== PA14_56360 (RHH_4 domain-containing protein) in Pseudomonas aeruginosa ==

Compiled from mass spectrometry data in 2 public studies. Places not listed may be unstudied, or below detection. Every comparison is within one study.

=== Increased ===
- Pseudomonas aeruginosa UCBPP-PA14 cells in MOPS minimal medium; transition to carbon starvation (immediately after switch) vs 48 h nitrogen starvation: 1.7× (n=4)
- Pseudomonas aeruginosa UCBPP-PA14 cells in MOPS minimal medium; nutrient-replete growth vs 48 h nitrogen starvation: 1.7× (n=4)
- Pseudomonas aeruginosa PA14 liquid cultures; 3 h vs 1 h of growth: 1.9× (n=4)
- Pseudomonas aeruginosa PA14 liquid cultures; 6 h vs 1 h of growth: 1.6× (n=4)